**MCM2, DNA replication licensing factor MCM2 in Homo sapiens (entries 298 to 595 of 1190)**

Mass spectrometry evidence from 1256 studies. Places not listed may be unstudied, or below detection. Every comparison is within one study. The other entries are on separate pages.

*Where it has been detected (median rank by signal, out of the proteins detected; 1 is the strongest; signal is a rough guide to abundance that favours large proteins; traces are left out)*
- melanoma; rank 680 of 7300 (3 studies, 650 to 2500)
- CHP-212 cells; rank 340 of 1900 (1 study)
- jejunal enteroids; rank 650 of 6700 (1 study)
- hCMEC/D3 cells; rank 590 of 5500 (2 studies, 220 to 960)
- NCI-H838 cells; rank 450 of 3100 (1 study)
- HFFF2 cells (Homo sapiens with Human betaherpesvirus 5); rank 660 of 6800 (1 study)
- SUIT-2.028 cells; rank 330 of 1700 (1 study)
- SNU-423 cells; rank 650 of 6600 (1 study)
- ES-2 cells; rank 560 of 4800 (1 study)
- BT-474 cells; rank 620 of 5800 (4 studies, 180 to 800)
- BT-20 cells; rank 630 of 6000 (2 studies, 320 to 940)
- JHOC-5 cells; rank 680 of 6900 (2 studies, 570 to 780)
- SKOV3-IP1 cells; rank 650 of 6300 (1 study)
- colorectal cancer organoids; rank 650 of 6200 (3 studies, 440 to 1500)
- SCC61 cells; rank 480 of 3300 (1 study)
- 2102Ep cells; rank 470 of 3200 (1 study)
- pericytes; rank 670 of 6500 (1 study)
- HK-2 cells; rank 570 of 4600 (2 studies, 220 to 920)
- OVCAR-3 cells; rank 720 of 7300 (3 studies, 500 to 770)
- pericytes (Homo sapiens with Severe acute respiratory syndrome coronavirus 2); rank 680 of 6500 (1 study)
- LPS141 cells; rank 690 of 6600 (1 study)
- JSQ-3 cells; rank 480 of 3300 (1 study)
- NIH:OVCAR-3 cells; rank 600 of 4900 (1 study)
- H1792 cells; rank 460 of 2900 (1 study)
- NCI-H1650 cells; rank 490 of 3300 (1 study)
- Panc-1 cells; rank 620 of 5300 (9 studies, middle half 560 to 660)
- mammary epithelial and breast cancer cell lines; rank 560 of 4300 (1 study)
- A375 cells; rank 650 of 5800 (15 studies, middle half 530 to 850)
- EGI-1 cells; rank 650 of 5800 (1 study)
- T cells; rank 530 of 3900 (6 studies, 120 to 630)
- BT-549 cells; rank 660 of 5900 (4 studies, 430 to 970)
- BLM cells; rank 760 of 7700 (1 study)
- EBC-1 cells; rank 610 of 5000 (2 studies, 430 to 790)
- iPSC-derived astrocytes (Homo sapiens with JC polyomavirus); rank 750 of 7600 (1 study)
- C-33 A cells; rank 320 of 1400 (1 study)
- SW1990 cells; rank 730 of 7000 (1 study)
- Calu-3 cells; rank 750 of 7400 (2 studies, 500 to 1000)
- SCC-25 cells; rank 500 of 3300 (1 study)
- H4 cells; rank 630 of 5100 (1 study)
- BE(2)-C cells; rank 650 of 5400 (2 studies, 350 to 940)
- dermal microvascular endothelial cells; rank 720 of 6700 (2 studies, 520 to 920)
- MCF7-TR cells; rank 490 of 3100 (1 study)
- IMR-90 cells; rank 760 of 7500 (1 study)
- A549 cells (Homo sapiens with Severe acute respiratory syndrome coronavirus 2); rank 560 of 4100 (4 studies, 380 to 1100)
- BT12 cells; rank 430 of 2400 (1 study)
- T24 cells; rank 580 of 4400 (4 studies, 270 to 940)
- Ishikawa cells; rank 650 of 5400 (2 studies, 290 to 1000)
- HCC827 cells; rank 600 of 4500 (2 studies, 360 to 840)
- SU-DIPGXIII cells; rank 460 of 2600 (1 study)
- H460 cells; rank 620 of 4800 (2 studies, 330 to 900)
- osteoblasts; rank 750 of 7100 (1 study)
- PL45 cells; rank 440 of 2500 (1 study)
- MelJuSo cells; rank 640 of 5000 (2 studies, 590 to 700)
- A431 cells; rank 710 of 6200 (4 studies, 180 to 1200)
- HLE-B3 cells; rank 620 of 4600 (1 study)
- IMR-32 cells; rank 510 of 3200 (1 study)
- HT-1080 cells; rank 650 of 5000 (5 studies, 330 to 1300)
- Calu-3 cells (Homo sapiens with Severe acute respiratory syndrome coronavirus 2); rank 790 of 7400 (4 studies, 460 to 1400)
- cerebral organoids; rank 680 of 5400 (9 studies, middle half 560 to 1200)
- enteroids; rank 730 of 6300 (1 study)
- NCI-H2030 cells; rank 700 of 5600 (2 studies, 620 to 780)
- NCI-H23 cells; rank 690 of 5400 (2 studies, 320 to 1100)
- DAOY cells; rank 720 of 5900 (2 studies, 610 to 840)
- Hs 578T cells; rank 710 of 5600 (2 studies, 410 to 1000)
- trophoblast stem cells; rank 680 of 5200 (2 studies, 600 to 770)
- SQ20B cells; rank 540 of 3200 (1 study)
- HD-MB03 cells; rank 630 of 4300 (2 studies, 610 to 650)
- MUTZ-3 cells; rank 620 of 4200 (1 study)
- leukemic stem/progenitor cells; rank 850 of 7800 (1 study)
- RPTEC/TERT1 cells; rank 560 of 3300 (2 studies, 530 to 580)
- SK-N-BE(2)-C cells; rank 670 of 4700 (1 study)
- diffuse intrinsic pontine glioma cells; rank 510 of 2600 (1 study)
- PC-3 and PC-3M cells; rank 510 of 2600 (1 study)
- liver sinusoidal endothelial cells; rank 840 of 6800 (1 study)
- LNCaP cells; rank 720 of 5000 (8 studies, middle half 440 to 750)
- THP-1 macrophages; rank 720 of 4900 (7 studies, 480 to 2600)
- bone marrow plasma cells; rank 790 of 5900 (1 study)
- NCI-H292 cells; rank 460 of 2000 (1 study)
- HPNE cells; rank 730 of 4900 (1 study)
- SK-N-SH cells (Homo sapiens with Japanese encephalitis virus); rank 590 of 3200 (1 study)
- Huh7 xenograft tumor (Homo sapiens with Mus musculus); rank 700 of 4400 (1 study)
- OMM2.5 cells; rank 610 of 3400 (1 study)
- WM239A cells; rank 890 of 7200 (1 study)
- SK-N-SH cells (Homo sapiens with West Nile virus); rank 600 of 3200 (1 study)
- NCH82 cells; rank 540 of 2600 (1 study)
- pancreatic duct-like organoids; rank 760 of 5200 (2 studies, 550 to 980)
- RPE1 cells; rank 590 of 3000 (5 studies, 280 to 1200)
- MDA-MB-231 cells; rank 710 of 4500 (37 studies, middle half 520 to 1100)
- A549-ACE2 cells (Homo sapiens with Severe acute respiratory syndrome-related coronavirus); rank 800 of 5700 (1 study)
- KURAMOCHI cells; rank 760 of 5100 (1 study)
- hTERT-BJ-5ta fibroblasts; rank 520 of 2300 (1 study)
- tumor; rank 850 of 6200 (1 study)
- Caki-1 cells; rank 570 of 2800 (2 studies, 440 to 700)
- CHLA-266 cells; rank 560 of 2700 (1 study)
- NCI-H929 cells; rank 1000 of 8500 (1 study)
- BEAS-2B cells; rank 540 of 2500 (3 studies, 170 to 550)
- lentoid bodies; rank 1000 of 8700 (1 study)
- podocytes; rank 570 of 2700 (2 studies, 480 to 660)
- Caki-2 cells; rank 500 of 2100 (2 studies, 430 to 570)
- PC-3 cells; rank 850 of 5800 (10 studies, middle half 640 to 980)
- iPSC-derived myoblasts; rank 840 of 5700 (1 study)
- SK-N-SH cells; rank 640 of 3300 (1 study)
- hTERT RPE-1 cells; rank 940 of 7100 (3 studies, 510 to 1000)
- iPSC-derived neural cells; rank 1000 of 8300 (1 study)
- N/TERT-1 keratinocytes; rank 930 of 6900 (1 study)
- UPMM3 cells; rank 640 of 3200 (1 study)
- MFM223 and MDA-MB-231 cells; rank 950 of 6900 (1 study)
- HepAD38 cells; rank 760 of 4400 (1 study)
- HMy2.C1R cells; rank 1000 of 7700 (1 study)
- bone marrow; rank 710 of 3800 (2 studies, 660 to 760)
- Capan-2 cells; rank 560 of 2400 (3 studies, 490 to 750)
- HPAC cells; rank 560 of 2400 (3 studies, 460 to 780)
- HEK293T cells (Homo sapiens with Human immunodeficiency virus 1); rank 330 of 800 (1 study)
- pancreatic cancer cells; rank 920 of 6300 (3 studies, 320 to 1700)
- H1688 cells; rank 540 of 2200 (1 study)
- HFFF-TERT fibroblasts (Homo sapiens with Human betaherpesvirus 5); rank 970 of 7000 (2 studies, 910 to 1000)
- urothelial cells (Homo sapiens with BK polyomavirus); rank 1000 of 7500 (1 study)
- A375R cells; rank 880 of 5600 (1 study)
- MNT-1 cells; rank 900 of 5800 (2 studies, 220 to 1600)
- SaOS-2 cells; rank 870 of 5400 (2 studies, 270 to 1500)
- brainstem organoids; rank 650 of 3000 (1 study)
- SiHa cells (Homo sapiens with Human papillomavirus type 16); rank 740 of 3900 (1 study)
- urothelial cells; rank 1000 of 7500 (1 study)
- H292 cells; rank 490 of 1700 (1 study)
- VCaP cells; rank 960 of 6300 (2 studies, 620 to 1300)
- OE33 cells; rank 820 of 4600 (2 studies, 150 to 1500)
- SUIT-2 cells; rank 590 of 2300 (2 studies, 550 to 620)
- HPDE cells; rank 620 of 2500 (1 study)
- K029A cells; rank 1000 of 6600 (1 study)
- U-87 MG cells; rank 890 of 5200 (4 studies, 430 to 1200)
- epithelial cells; rank 670 of 2900 (1 study)
- CHME3 cells; rank 770 of 3800 (1 study)
- T47D cells; rank 820 of 4300 (8 studies, middle half 530 to 980)
- luminal progenitor cells; rank 960 of 5800 (1 study)
- glioblastoma stem cells; rank 690 of 2900 (2 studies, 470 to 900)
- trophectoderm stem cells; rank 700 of 3000 (1 study)
- ABC-1 cells; rank 740 of 3300 (1 study)
- WPMY-1 cells; rank 710 of 3100 (1 study)
- SK-MEL-239 cells; rank 880 of 4700 (1 study)
- neuroepithelial stem cells; rank 730 of 3200 (1 study)
- SNU-387 cells; rank 1000 of 6300 (2 studies, 490 to 1600)
- HaCaT cells; rank 640 of 2500 (9 studies, middle half 430 to 760)
- CD8+ T cells; rank 600 of 2100 (2 studies, 300 to 890)
- SK-MEL-2 cells; rank 1000 of 6600 (1 study)
- endothelial cells; rank 850 of 4300 (1 study)
- foreskin fibroblasts; rank 1100 of 7200 (1 study)
- fibroblasts; rank 990 of 5700 (6 studies, 290 to 1900)
- AsPC-1 cells; rank 820 of 4000 (3 studies, 810 to 1000)
- N/TERT keratinocytes; rank 900 of 4700 (1 study)
- HFE cells; rank 540 of 1700 (1 study)
- teratoma; rank 770 of 3400 (1 study)
- glioblastoma cells; rank 930 of 5000 (6 studies, 210 to 3400)
- bone marrow mesenchymal stem cells; rank 990 of 5500 (2 studies, 590 to 1400)
- AMO-1 cells; rank 840 of 3900 (2 studies, 630 to 1000)
- HepG2 cells; rank 1000 of 6000 (20 studies, middle half 760 to 1300)
- 143B cells; rank 900 of 4500 (1 study)
- 786-O cells; rank 540 of 1600 (3 studies, 350 to 770)
- embryo; rank 470 of 1200 (1 study)
- brain microvascular endothelial cells; rank 950 of 4900 (5 studies, 720 to 1400)
- Huh7 cells (Homo sapiens with Dengue virus); rank 580 of 1800 (1 study)
- patient-derived tumoroids; rank 1100 of 6600 (1 study)
- MKN cells; rank 660 of 2200 (1 study)
- KM12C cells; rank 1200 of 6800 (1 study)
- MEG-01 cells; rank 1200 of 7300 (2 studies, 490 to 2000)
- HFF-1 cells (Homo sapiens with Human betaherpesvirus 5); rank 1000 of 5100 (1 study)
- NLF cells; rank 860 of 3600 (1 study)
- vertebral bone marrow; rank 400 of 760 (1 study)
- NUGC cells; rank 680 of 2200 (1 study)
- SK-BR-3 cells; rank 1100 of 5600 (3 studies, 330 to 2300)
- intrahepatic cholangiocarcinoma cell lines; rank 760 of 2700 (1 study)
- BeWo b30 cells; rank 930 of 4000 (1 study)
- skin-derived mast cells; rank 940 of 4100 (1 study)
- BxPC-3 cells; rank 850 of 3300 (3 studies, 740 to 860)
- double-positive cells; rank 1100 of 5800 (1 study)
- RT-112 cells; rank 760 of 2600 (2 studies, 390 to 1100)
- LN-18 cells; rank 720 of 2300 (1 study)
- HEK293T cells (Homo sapiens with Severe acute respiratory syndrome coronavirus 2); rank 1100 of 5200 (1 study)
- H1975 cells; rank 840 of 3000 (1 study)
- ACH-3P cells; rank 780 of 2600 (1 study)
- breast cell lines; rank 750 of 2300 (1 study)
- SK-OV-3 cells; rank 1000 of 4400 (4 studies, 960 to 2000)
- astrocytes (Homo sapiens with Human immunodeficiency virus 1 with Severe acute respiratory syndrome coronavirus 2); rank 1200 of 5600 (1 study)
- H1944 cells; rank 810 of 2700 (1 study)
- olfactory neuroepithelial cells; rank 850 of 2900 (1 study)
- HPAF-II cells; rank 980 of 3800 (2 studies, 760 to 1200)
- OE19 cells; rank 910 of 3200 (1 study)
- medial ganglionic eminence; rank 440 of 760 (1 study)
- CuFi-5 cells; rank 970 of 3700 (1 study)
- iPSC-derived retinal pigment epithelium; rank 1400 of 7600 (1 study)
- Huh7 cells (Homo sapiens with Zika virus); rank 690 of 1800 (1 study)
- mesangial cells; rank 1300 of 6800 (1 study)
- HMEC-1 cells; rank 940 of 3300 (1 study)
- NBL-S cells; rank 1000 of 3900 (1 study)
- skull; rank 1100 of 4200 (2 studies, 550 to 1600)
- colon organoids; rank 960 of 3300 (3 studies, 400 to 1000)
- Huh7 cells (Homo sapiens with Poliovirus); rank 710 of 1800 (1 study)
- HGEK-16 gingival keratinocytes (Homo sapiens with Aggregatibacter aphrophilus); rank 970 of 3300 (1 study)
- differentiated neural progenitor cells; rank 1300 of 5900 (1 study)
- SNU-475 cells; rank 540 of 1000 (1 study)
- HGEK-16 gingival keratinocytes; rank 940 of 3100 (1 study)
- HCC1937 cells; rank 1100 of 4100 (1 study)
- stem cell-derived islets; rank 1200 of 4700 (1 study)
- OKF6/TERT1 cells; rank 1100 of 4100 (1 study)
- myoblasts; rank 760 of 2000 (1 study)
- thymus; rank 950 of 3100 (1 study)
- lung; rank 1600 of 8800 (3 studies, 1100 to 2900)
- 1411H cells; rank 780 of 2100 (1 study)
- BT40 cells; rank 1200 of 4600 (1 study)
- pluripotent stem cell-derived neurons; rank 1100 of 4100 (1 study)
- cholangiocytes; rank 1500 of 7500 (1 study)
- HGEK-16 gingival keratinocytes (Homo sapiens with Aggregatibacter actinomycetemcomitans); rank 1000 of 3300 (1 study)
- pancreatic cancer cell lines; rank 1000 of 3500 (1 study)
- UPMD2 cells; rank 980 of 3200 (1 study)
- HGEK-16 gingival keratinocytes (Homo sapiens with Aggregatibacter aphrophilus with Aggregatibacter actinomycetemcomitans); rank 1000 of 3300 (1 study)
- MRC-5 cells (Homo sapiens with Simian adenovirus Y25 with Severe acute respiratory syndrome coronavirus 2); rank 1400 of 5900 (1 study)
- HUVEC; rank 1400 of 6300 (6 studies, 920 to 2400)
- dorsal subventricular zone; rank 490 of 770 (1 study)
- HEK293T cells (Homo sapiens with Human immunodeficiency virus 2); rank 500 of 810 (1 study)
- KM12SM cells; rank 1500 of 6700 (1 study)
- iPSC-derived cardiomyocytes; rank 1200 of 4600 (8 studies, middle half 560 to 1600)
- ARPE-19 cells; rank 1500 of 6600 (2 studies, 1100 to 1800)
- skeletal muscle fibers; rank 710 of 1500 (2 studies, 560 to 860)
- lateral ganglionic eminence; rank 510 of 770 (1 study)
- astrocytes (Homo sapiens with Severe acute respiratory syndrome coronavirus 2); rank 1400 of 5600 (1 study)
- OVSAHO cells; rank 1300 of 5000 (1 study)
- PEO1 cells; rank 1500 of 6300 (1 study)
- MCF10A cells; rank 1200 of 4500 (10 studies, middle half 880 to 1400)
- brain organoids (Homo sapiens with Oropouche virus); rank 1300 of 5200 (1 study)
- SF188 cells; rank 970 of 2800 (1 study)
- Hs 766T cells; rank 900 of 2400 (2 studies, 780 to 1000)
- colorectal adenoma; rank 1300 of 5200 (2 studies, 1300 to 1400)
- tonsil; rank 1300 of 5000 (1 study)
- RCC4 cells; rank 1500 of 6300 (1 study)
- low-grade serous ovarian carcinoma cell lines; rank 1400 of 5500 (1 study)
- umbilical vein endothelial cells; rank 1400 of 5600 (4 studies, 480 to 2000)
- testis; rank 1200 of 3900 (2 studies, 1100 to 1300)
- MRC-5 cells; rank 1300 of 4700 (2 studies, 1100 to 1600)
- AGS cells; rank 1400 of 5300 (3 studies, 1000 to 1700)
- THP-1 cells (Homo sapiens with Mycobacterium marinum); rank 1100 of 3100 (1 study)
- Huh-7 Lunet cells; rank 1000 of 2700 (1 study)
- SK-HEP-1 cells; rank 1200 of 3600 (1 study)
- ovarian tumor; rank 1700 of 7300 (3 studies, 970 to 3200)
- CFPAC-1 cells; rank 930 of 2200 (2 studies, 930 to 940)
- brain endothelial cells; rank 1800 of 8500 (1 study)
- placenta; rank 800 of 1600 (1 study)
- dental pulp stem cells; rank 1300 of 4400 (1 study)
- MDA-MB-415 cells; rank 1300 of 4000 (1 study)
- HFF-1 cells; rank 1400 of 4700 (4 studies, 900 to 1700)
- lung microvascular endothelial cells; rank 1400 of 4600 (1 study)
- lung adenocarcinoma cells; rank 1700 of 7100 (2 studies, 130 to 3400)
- kidney organoids; rank 1300 of 3800 (2 studies, 960 to 1600)
- stem cell-derived cardiomyocyte aggregates; rank 1300 of 4000 (1 study)
- bronchial epithelial cells; rank 1300 of 3700 (1 study)
- HCT-15 cells; rank 1600 of 5900 (2 studies, 340 to 2900)
- PSN1 cells; rank 2000 of 8900 (1 study)
- cardiac organoids; rank 1500 of 5200 (2 studies, 1100 to 2000)
- placenta barrier model; rank 1800 of 7000 (1 study)
- iPSC-derived microglia; rank 1800 of 6700 (2 studies, 1300 to 2200)
- skin fibroblasts; rank 1400 of 4300 (8 studies, middle half 1100 to 1900)
- differentiated SH-SY5Y cells; rank 790 of 1300 (1 study)
- kidney tubular epithelial cells; rank 2100 of 9200 (1 study)
- H226 cells; rank 1200 of 3100 (1 study)
- neurons; rank 1700 of 5800 (1 study)
- colorectal tumor; rank 1400 of 4000 (5 studies, 1000 to 2100)
- epidermis; rank 1100 of 2400 (2 studies, 830 to 1400)
- HFFF2 cells; rank 1800 of 6700 (1 study)
- VL-17A cells; rank 1800 of 6100 (1 study)
- esophagus; rank 1700 of 5900 (2 studies, 1300 to 2200)
- aortic endothelial cells; rank 1800 of 6100 (2 studies, 1300 to 2200)
- KGN cells; rank 1400 of 4100 (3 studies, 1300 to 2900)
- iPSC-derived neurons; rank 1900 of 6800 (6 studies, 310 to 3000)
- induced neurons; rank 1900 of 6700 (4 studies, 950 to 2100)
- dermal lymphatic endothelial cells; rank 1600 of 4600 (1 study)
- choroid plexus organoids; rank 1900 of 6300 (1 study)
- mesenchymal stem cells; rank 1900 of 6900 (2 studies, 1100 to 2700)
- PANC-1 and stellate cell co-culture; rank 1100 of 2200 (1 study)
- metastatic tumor; rank 1100 of 2100 (1 study)
- iPSC-derived macrophages; rank 2300 of 9100 (1 study)
- meibomian gland carcinoma cells; rank 1500 of 3800 (1 study)
- patient-derived glioblastoma cells; rank 1500 of 4100 (1 study)
- intestine; rank 1200 of 2600 (1 study)
- adipose-derived stem cells; rank 1300 of 3100 (1 study)
- ovarian carcinoma; rank 1600 of 4400 (1 study)
- ascending colon; rank 1200 of 2300 (1 study)
- aortic smooth muscle cells; rank 1800 of 5300 (1 study)
- pancreatic ductal adenocarcinoma cells; rank 940 of 1400 (1 study)
- LGG275 astrocytoma cells; rank 1800 of 5300 (1 study)
- oral squamous cell carcinoma; rank 1700 of 4600 (1 study)
- metastatic pancreatic ductal adenocarcinoma tumor; rank 2100 of 7000 (1 study)
- cortical organoids; rank 1800 of 4900 (4 studies, 840 to 2600)
- keratinocytes; rank 1700 of 4200 (5 studies, 830 to 2400)
- breast tumor; rank 1700 of 4400 (6 studies, 1100 to 3100)
- ileum; rank 1500 of 3500 (1 study)
- astrocytes; rank 1600 of 4000 (3 studies, 290 to 2000)
- jejunal mucosa; rank 2100 of 6400 (1 study)
- transplanted colon organoids; rank 1800 of 4700 (1 study)
- pleura; rank 1900 of 5500 (1 study)
- anus; rank 1300 of 2600 (1 study)